Title: Mus musculus Glycosaminoglycan xylosylkinase (Fam20b)

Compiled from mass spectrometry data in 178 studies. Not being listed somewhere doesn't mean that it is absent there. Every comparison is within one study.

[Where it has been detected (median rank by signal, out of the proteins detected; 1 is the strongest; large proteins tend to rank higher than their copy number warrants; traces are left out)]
- small intestine; no. 820 of 6900 (1 study)
- intestinal epithelial cells; no. 1400 of 7300 (1 study)
- colon epithelium (Mus musculus with Citrobacter rodentium); no. 1400 of 6300 (1 study)
- tear fluid; no. 600 of 1100 (1 study)
- proximal colon; no. 1400 of 5900 (1 study)
- pancreatic islets; no. 1600 of 7200 (4 studies, 1000 to 3400)
- distal colon; no. 1500 of 6000 (1 study)
- sperm; no. 1300 of 4200 (3 studies, 780 to 1900)
- pancreas; no. 1900 of 7400 (2 studies, 1500 to 2200)
- cerebrospinal fluid; no. 1000 of 1900 (1 study)
- gastric epithelial cells; no. 1600 of 4400 (1 study)
- ileum; no. 1900 of 6100 (1 study)
- small intestine epithelium; no. 1700 of 4900 (1 study)
- colon epithelial cells; no. 1900 of 5800 (4 studies, 1300 to 3000)
- large intestine; no. 2300 of 7300 (1 study)
- Paneth cells (Mus musculus with Salmonella enterica); no. 1900 of 4600 (1 study)
- MIN6 cells; no. 2600 of 8300 (1 study)
- forebrain excitatory neurons; no. 2100 of 4700 (1 study)
- Paneth cells; no. 2100 of 4600 (1 study)
- cortical thymic epithelial cells; no. 1700 of 2900 (1 study)
- Neuro-2a cells; no. 2700 of 7200 (2 studies, 2500 to 2900)
- submandibular gland; no. 2000 of 3900 (1 study)
- kidney tubules; no. 2600 of 6100 (2 studies, 2500 to 2700)
- ovary; no. 3000 of 7900 (1 study)
- pancreatic epithelial cells; no. 2500 of 5400 (1 study)
- colon; no. 2700 of 6100 (6 studies, 2100 to 4000)
- jejunum; no. 3100 of 7600 (2 studies, 2900 to 3200)
- Th17 cells; no. 2800 of 6000 (1 study)
- sublingual gland; no. 2200 of 3900 (1 study)
- nucleus pulposus; no. 2400 of 4300 (1 study)
- spinal cord macrophages; no. 3400 of 8400 (1 study)
- stomach; no. 3300 of 7700 (3 studies, 2700 to 3900)
- podocytes; no. 3200 of 7400 (1 study)
- intestine; no. 3300 of 7600 (3 studies, 2500 to 4600)
- NSC-34 cells; no. 3000 of 6300 (1 study)
- fibroblasts; no. 3400 of 7900 (1 study)
- aorta; no. 2700 of 4800 (1 study)
- glomeruli; no. 3800 of 9700 (1 study)
- tenocytes; no. 3100 of 6200 (1 study)
- C2C12 cells; no. 3300 of 7200 (1 study)
- paw skin; no. 3300 of 6900 (2 studies, 3000 to 3600)
- brain endothelial cells; no. 3400 of 7200 (1 study)
- liver-recruited macrophages; no. 2700 of 4600 (1 study)
- kidney; no. 3300 of 6600 (11 studies, middle half 3200 to 3900)
- thoracic aorta; no. 3600 of 7900 (1 study)
- dorsal root ganglion; no. 4000 of 8800 (2 studies, 3800 to 4200)
- cortical neurons; no. 3500 of 6900 (3 studies, 2900 to 3800)
- hepatoma cells; no. 4000 of 8600 (1 study)
- cecum; no. 2800 of 4200 (1 study)
- microglia; no. 3500 of 6500 (4 studies, 2900 to 3900)
- cortical cultures (Mus musculus with Human alphaherpesvirus 1); no. 2800 of 4100 (1 study)
- iKras PDAC cells; no. 3200 of 5100 (1 study)
- embryonic fibroblasts; no. 3700 of 6900 (5 studies, 1800 to 4700)
- bone marrow inflammatory monocytes; no. 3700 of 6700 (1 study)
- cardiomyocytes; no. 3400 of 5800 (2 studies, 2900 to 4000)
- E0771 cells; no. 3500 of 6000 (1 study)
- colon (Mus musculus with Citrobacter rodentium); no. 3100 of 4700 (1 study)
- Th2 cells; no. 3900 of 7200 (2 studies, 3500 to 4300)
- lung fibroblasts; no. 3800 of 7100 (1 study)
- hypothalamus; no. 3900 of 7100 (3 studies, 3500 to 4900)
- epididymal white adipose tissue; no. 3600 of 6200 (3 studies, 1600 to 5000)
- cultured microglia; no. 3900 of 7000 (1 study)
- round spermatids; no. 3600 of 6100 (2 studies, 3600 to 3700)
- astrocytes; no. 3900 of 6800 (2 studies, 3100 to 4600)
- calvarial osteoblasts; no. 3300 of 4800 (1 study)
- B cells; no. 3900 of 7000 (2 studies, 3400 to 4500)
- CD8 T cells; no. 3900 of 6800 (2 studies, 3300 to 4600)
- glomerulus; no. 3400 of 5000 (2 studies, 2800 to 4000)
- cortical astrocytes; no. 3900 of 6500 (1 study)
- mast cells; no. 3900 of 6600 (1 study)
- splenic red pulp macrophages; no. 3900 of 6400 (1 study)
- MutuDC cells; no. 3900 of 6400 (1 study)
- BV-2 cells; no. 4400 of 8100 (1 study)
- MH22a cells; no. 3900 of 6300 (1 study)
- testis; no. 4300 of 7800 (4 studies, 3000 to 6100)
- heart; no. 3800 of 6200 (4 studies, 3500 to 4100)
- primary neurons; no. 4700 of 9200 (1 study)
- spermatocytes; no. 4100 of 7000 (1 study)
- bone marrow-derived macrophages; no. 3900 of 6400 (4 studies, 3900 to 4300)
- lung; no. 4300 of 7400 (8 studies, middle half 4100 to 4800)
- peritoneal macrophages; no. 4100 of 6800 (1 study)
- adipose tissue; no. 4100 of 6500 (1 study)
- N9 microglia; no. 4100 of 6300 (1 study)
- hippocampal neurons; no. 4400 of 7300 (2 studies, 4200 to 4500)
- kidney glomerulus; no. 4800 of 8800 (1 study)
- Hepa 1-6 cells; no. 4500 of 7800 (1 study)
- thalamus; no. 4800 of 8800 (1 study)
- activated B cells; no. 4500 of 7800 (2 studies, 4300 to 4800)
- NIH-3T3 cells; no. 4200 of 6800 (1 study)
- brain; no. 4700 of 8100 (6 studies, 3100 to 6300)
- liver; no. 4200 of 6500 (7 studies, 600 to 6800)
- visceral adipose tissue; no. 4900 of 8700 (1 study)
- IMG microglial cells; no. 4800 of 8300 (1 study)
- subcutaneous adipose tissue; no. 4900 of 8700 (1 study)
- embryonic stem cells; no. 4100 of 6200 (2 studies, 2600 to 5600)
- thymus; no. 4700 of 8000 (1 study)
- hippocampus; no. 4400 of 6700 (6 studies, 3700 to 5100)
- blood myeloid cells; no. 4100 of 6000 (1 study)
- CD4+ T cells; no. 4500 of 7100 (3 studies, 4100 to 4700)
- spermatogonia; no. 4600 of 7300 (1 study)
- spinal cord; no. 4500 of 6900 (1 study)
- B16-F10 cells; no. 4700 of 7400 (1 study)
- gonadal white adipocytes; no. 4800 of 7600 (1 study)
- cortex; no. 4500 of 6700 (1 study)
- retina; no. 4900 of 7500 (2 studies, 4500 to 5200)
- cerebral cortex; no. 4800 of 7100 (2 studies, 4500 to 5000)
- embryo head; no. 4900 of 7400 (1 study)
- brown adipose tissue; no. 5200 of 7900 (1 study)
- spinal cord stem cell cultures; no. 5200 of 7700 (1 study)
- spleen; no. 5600 of 8500 (2 studies, 5500 to 5600)

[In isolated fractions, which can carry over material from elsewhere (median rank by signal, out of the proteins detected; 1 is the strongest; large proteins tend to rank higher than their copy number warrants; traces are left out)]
- 8661 pancreatic cancer cells, culture medium; no. 510 of 2600 (1 study)
- adipocytes, extracellular vesicles; no. 530 of 1800 (1 study)
- lung, extracellular vesicles; no. 730 of 2600 (1 study)
- bone marrow, membranes; no. 2300 of 8900 (1 study)

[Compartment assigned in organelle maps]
- Golgi apparatus; kidney
- endoplasmic reticulum and golgi apparatus; E14TG2a cells

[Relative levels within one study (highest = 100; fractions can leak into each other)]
- kidney 100, brain 56, liver 48
- large intestine 100, stomach 80, lung 45, small intestine 40, down to spleen 32
- paw skin 100, dorsal root ganglion 74, dorsal spinal cord 59, sciatic nerve 28
- fractions of 4T1 cells: motile vesicles 100, 2800 g pellet 47, blebbisomes 23, small extracellular vesicles 17, down to large extracellular vesicles 13

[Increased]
- diet-induced obesity (high-fat diet) vs normal chow control [brown adipose tissue of adult male C57BL/6J mice]: 1.7-fold (n=6)
- CD3/CD28 activation for 24 h vs non-stimulated, empty vector [primary CD4+ T cells from mice transduced with an empty vector]: 1.5-fold (n=4)
- CD3/CD28 activation for 48 h vs non-stimulated, empty vector [primary CD4+ T cells from mice transduced with an empty vector]: 1.7-fold (n=4)
- CYLD-deficient vs wild-type, day 4 of reprogramming [mouse embryonic fibroblasts and early iPSC colonies during reprogramming with Yamanaka factors]: 1.8-fold (n=3)
- differentiated enterocyte-like state (Wnt inhibition with IWP-2) vs crypt-like state (Wnt stimulation with CHIR99021) [mini-gut organoids grown from mouse Lgr5+ intestinal stem cells in Matrigel]: 2.2-fold (n=3)
- differentiated (Wnt inhibition, IWP-2) vs crypt-like (Wnt stimulation, CHIR99021) [mini-gut organoids grown in Matrigel from mouse Lgr5+ intestinal stem cells]: 2.2-fold (n=3)
- hepatocyte-specific Atg7 knockout vs control [cytoplasmic fraction of livers from 3-month-old C57BL/6 mice]: 2.3-fold
- Tekt5 knockout vs wild type [epididymal spermatozoa of adult C57BL/6J mice]: 3.3-fold (n=3)
- zygotene vs leptotene spermatocytes [sorted male germ cells from mouse testis]: 2.4-fold (n=3)
- hypoxia vs normoxia, wild type [murine T cells]: 1.9-fold (n=4)
- HDAC1 knockout vs wild type, under classical Th2 polarisation [in vitro polarised CD4+ T cells from spleen and lymph nodes of mice]: 1.3-fold (n=4)

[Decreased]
- trametinib plus nintedanib (3 days) vs untreated [secreted proteins in concentrated culture supernatant of mouse 9091 pancreatic cancer cells]: 1.7-fold (n=3)
- trametinib plus nintedanib (7 days) vs untreated [secreted proteins in concentrated culture supernatant of mouse 9091 pancreatic cancer cells]: 1.7-fold (n=3)
- activated vs naive [primary B cells from mouse lymph nodes]: 2.4-fold (n=3)
- voluntary wheel running vs sedentary, male mice at ZT4 [biceps femoris muscle of young mice]: 1.9-fold (n=3)
- 4 weeks vs 1 week of age [brain of C57BL/6J mice]: 1.8-fold (n=9)
- Ndufs4 knockout vs non-targeting control [allograft tumors of mouse melanoma cells grown in C57BL/6 mice]: 1.4-fold (n=4)
- lean-mouse adipocyte EVs (ultracentrifugation) vs vehicle [SILAC heavy-labelled mouse MIN6 insulinoma cells]: 2-fold (n=4)
- BB94 vs DMSO [conditioned medium of cultured pancreatic cancer cells derived from KPCP mouse tumors]: 1.6-fold (n=3)
- female vs male, in young mice [tear fluid of C57BL/6 mice]: quantified only in young male (n=9)
- NHWD870 (4 mg/kg, 3 weeks) vs untreated [testis of six-week-old male C57 mice]: 1.7-fold (n=3)

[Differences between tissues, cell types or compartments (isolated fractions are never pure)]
- MoVes vs small EVs [extracellular vesicles from mouse 4T1 breast cancer cells]: 6.7-fold higher (n=3)
- MoVes vs large EVs [extracellular vesicles from mouse 4T1 breast cancer cells]: 6.5-fold higher (n=3)
- kidney vs brain [Mus musculus]: 1.7-fold higher (n=2)
- kidney vs liver, ZT4 [Mus musculus nuclear extract]: 7.2-fold higher (n=3)
- kidney vs liver, ZT7 [Mus musculus nuclear extract]: 2-fold higher (n=3)
- kidney vs liver, ZT10 [Mus musculus nuclear extract]: 4.2-fold higher (n=3)